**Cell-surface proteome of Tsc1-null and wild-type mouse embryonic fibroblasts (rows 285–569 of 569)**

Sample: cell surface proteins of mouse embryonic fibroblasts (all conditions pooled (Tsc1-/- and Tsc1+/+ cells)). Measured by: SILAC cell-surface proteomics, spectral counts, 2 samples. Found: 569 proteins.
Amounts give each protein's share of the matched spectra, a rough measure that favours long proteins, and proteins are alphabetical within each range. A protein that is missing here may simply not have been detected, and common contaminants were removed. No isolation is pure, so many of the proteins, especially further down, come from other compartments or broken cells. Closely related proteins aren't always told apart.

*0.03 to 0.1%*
Abca1 [P41233]; Abcg2 [Q7TMS5]; Acp2 [P24638]; Acvr1 [P37172]; Adam22 [Q9R1V6]; Adcy3 [Q8VHH7]; Adcy9 [P51830]; Adgra3 [Q7TT36]; Adgrl1 [Q80TR1]; Aebp1 [Q640N1]; Angptl7 [Q8R1Q3]; Anxa1 [P10107]; Asah1 [Q9WV54]; Atrnl1 [Q6A051].
Bcam [Q9R069]; Bmper [Q8CJ69]; Bmpr2 [O35607]; Bst2 [Q8R2Q8]; Cachd1 [Q6PDJ1]; Cadm4 [Q8R464]; Cand1 [Q6ZQ38]; Cct3 [P80318]; Cct4 [P80315]; Cct7 [P80313]; Cd320 [Q9Z1P5]; Cfl1 [P18760]; Clec2d [Q91V08]; Col6a2 [Q02788].
Cpe [Q00493]; Crim1 [Q9JLL0]; Dag1 [Q62165]; Ddx21 [Q9JIK5]; Ddx5 [Q61656]; Dhx9 [O70133]; Disp1 [Q3TDN0]; Eef1d [P57776]; Eef1g [Q9D8N0]; Eif3b [Q8JZQ9]; Eif4a1 [P60843]; Eif4a2/Eif4a1 [P10630]; Emc1 [Q8C7X2]; Eno1 [P17182].
Enpp4 [Q8BTJ4]; Ero1a [Q8R180]; Evc2 [Q8K1G2]; Fam234b [Q8BYI8]; Fas [P25446]; Flnc [Q8VHX6]; Fst [P47931]; Fzd4 [Q61088]; Gars1 [Q9CZD3]; Gdpd2 [Q9ESM6]; Glmp [Q9JHJ3]; Gnai2 [P08752]; Golm2 [Q6P2L7]; Grb10 [Q60760].
H3c1 [P68433]; Heg1 [E9Q7X6]; Hnrnpk [P61979]; Hnrnpu [Q8VEK3]; Hsd17b12 [O70503]; Hspd1 [P63038]; Ifnar1 [P33896]; Iglon5 [Q8HW98]; Il17ra [Q60943]; Il1rap [Q61730]; Impdh2 [P24547]; Itgb4 [A2A863]; Kpnb1 [P70168]; Loxl2 [P58022].
Lpar4 [Q8BLG2]; Lrig2 [Q52KR2]; Man2b1 [O09159]; Mcm5 [P49718]; Mcm6 [P97311]; Megf9 [Q8BH27]; Mfge8 [P21956]; Mst1r [Q62190]; Myadm [O35682]; Mybbp1a [Q7TPV4]; Myo1c [Q9WTI7]; Myorg [Q69ZQ1]; Naalad2 [Q9CZR2]; Nid1 [P10493].
Npc1 [O35604]; Npr1 [P18293]; Ntrk3 [Q6VNS1]; Olr1 [Q9EQ09]; P3h1 [Q3V1T4]; P4ha2 [Q60716]; Pacc1 [Q9D771]; Paics [Q9DCL9]; Pcbp1 [P60335]; Pdgfrb [P05622]; Pdpn [Q62011]; Phgdh [Q61753]; Pkm [P52480]; Plpp2 [Q9DAX2].
Plxdc2 [Q9DC11]; Plxnd1 [Q3UH93]; Ppp2r1a [Q76MZ3]; Prdx1 [P35700]; Prep [Q9QUR6]; Psmd2 [Q8VDM4]; Psmd3 [P14685]; Ptpra [P18052]; Ptprg [Q05909]; Ptprs [B0V2N1]; Pxdn [Q3UQ28]; Rac1 [P63001]; Rack1 [P68040]; Raet1a/Raet1d [O08602].
Raet1e [Q9CZQ6]; Rbm39 [Q8VH51]; Rpl10l/Rpl10 [P86048]; Rpl13 [P47963]; Rpl13a [P19253]; Rpl21 [O09167]; Rpl22 [P67984]; Rpl7a [P12970]; Rps14 [P62264]; Rps15a [P62245]; Rps16 [P14131]; Rps24 [P62849]; Rps4x [P62702]; Rps6 [P62754].
Rps9 [Q6ZWN5]; Rpsa [P14206]; S100a6 [P14069]; S1pr2 [P52592]; Sec61a1/Sec61a2 [P61620]; Sec61b [Q9CQS8]; Sel1l [Q9Z2G6]; Sema4c [Q64151]; Serpinb6 [Q60854]; Sgcb [P82349]; Sidt2 [Q8CIF6]; Slc12a4 [Q9JIS8]; Slc12a6 [Q924N4]; Slc1a4 [O35874].
Slc26a6 [Q8CIW6]; Slc38a2 [Q8CFE6]; Slc39a10 [Q6P5F6]; Slc44a1 [Q6X893]; Slc46a1 [Q6PEM8]; Slc4a7 [Q8BTY2]; Slc7a5 [Q9Z127]; Slit3 [Q9WVB4]; Snrnp200 [Q6P4T2]; Sort1 [Q6PHU5]; Susd2 [Q9DBX3]; Tecr [Q9CY27]; Tfpi [O54819]; Timp1 [P12032].
Tinagl1 [Q99JR5]; Tln1 [P26039]; Tm2d1 [Q99MB3]; Tm9sf4 [Q8BH24]; Tmem87b [Q8BKU8]; Tnc [Q80YX1]; Tspan15 [F7BWT7]; Ttyh3 [Q6P5F7]; Tubb2a/Tubb2b [Q7TMM9]; Txndc15 [Q6P6J9]; Vdac2 [Q60930]; Wnt11 [P48615]; Wnt5a [P22725]; Xpo1 [Q6P5F9].
Ywhaz [P63101].

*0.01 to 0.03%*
Abca7 [Q91V24]; Acaca [Q5SWU9]; Acta2/Actg2/Actc1 [P62737]; Actn1 [Q7TPR4]; Aldoa [P05064]; Asah2 [Q9JHE3]; Atp5f1c [Q91VR2]; B4gat1 [Q8BWP8]; Boc [Q6AZB0]; Cct2 [P80314]; Cct6a [P80317].
Cdon [Q32MD9]; Celsr1 [O35161]; Col12a1 [Q60847]; Cs [Q9CZU6]; Csrp1 [P97315]; Ctnnd1 [P30999]; Cyfip1 [Q7TMB8]; Ddr1 [Q03146]; Ddx3x [Q62167]; Dhx15 [O35286]; Ecm1 [Q61508].
Ehd2 [Q8BH64]; Enpep [P16406]; Enpp1 [P06802]; Epha4 [Q03137]; Fap [P97321]; Fbl/Fbll1 [P35550]; Fbn2 [Q61555]; Fras1 [Q80T14]; FRRS1 [Q8K385]; Fzd2 [Q9JIP6]; Ganab [Q8BHN3].
Glt8d1 [Q6NSU3]; Gng12 [Q9DAS9]; Gns [Q8BFR4]; Gprc5a [Q8BHL4]; Gspt1 [Q8R050]; H2bc7/H2bc14/H2bc1/… [P10853]; H3c2 [P84228]; Icam5 [Q60625]; Igdcc4 [Q9EQS9]; Il10rb [Q61190]; Il13ra1 [O09030].
Il1r1 [P13504]; Il1rl1 [P14719]; Jam3 [Q9D8B7]; Jup [Q02257]; Lap3 [Q9CPY7]; Lgals3bp [Q07797]; Lpar1 [P61793]; Lrig1 [P70193]; Mdh2 [P08249]; Megf6 [Q80V70]; Myof [Q69ZN7].
Nedd4 [P46935]; Nid2 [O88322]; Nme1/Nme2 [P15532]; Nme2 [Q01768]; Ntng2 [Q8R4F1]; Oat [P29758]; Olfml2b [Q3V1G4]; P2rx4 [Q9JJX6]; P4hb [P09103]; Pcbp3/Pcbp2 [P57722]; Pcdh19 [Q80TF3].
Pear1 [Q8VIK5]; Pgam2/Pgam1 [O70250]; Pgap1 [Q3UUQ7]; Pgk1 [P09411]; Phb2 [O35129]; Pigs [Q6PD26]; Plec [Q9QXS1]; Plod1 [Q9R0E2]; Pltp [P55065]; Poglut1 [Q8BYB9]; Psma2 [P49722].
Ptgs2 [Q05769]; Ptprd [Q64487]; Rhbdf2 [Q80WQ6]; Ror1 [Q9Z139]; Rpl10 [Q6ZWV3]; Rpl18 [P35980]; Rpl23 [P62830]; Rpl24 [Q8BP67]; Rps21 [Q9CQR2]; Rps27/Rps27l [Q6ZWU9]; Rps8 [P62242].
S100a11 [P50543]; Sfxn3 [Q91V61]; Slc16a1 [P53986]; Slc23a2 [Q9EPR4]; Slc25a24 [Q8BMD8]; Slc25a3 [Q8VEM8]; Slit2 [Q9R1B9]; Smarca5 [Q91ZW3]; Smo [P56726]; Snrpd2 [P62317]; Snrpf [P62307].
Sppl2b [Q3TD49]; St8sia1 [Q64687]; Tcea1 [P10711]; Tgoln1 [Q62313]; Thsd7a [Q69ZU6]; Tm2d3 [Q8BJ83]; Tmeff1 [Q6PFE7]; Tmem67 [Q8BR76]; Tnfrsf11b [O08712]; Tnfrsf22/Tnfrsf23 [Q9ER62]; Tubb6 [Q922F4].
Uba1 [Q02053]; Uggt1 [Q6P5E4]; Vdac1 [Q60932]; Vnn1 [Q9Z0K8]; Vsig10 [D3YX43]; Ywhag [P61982].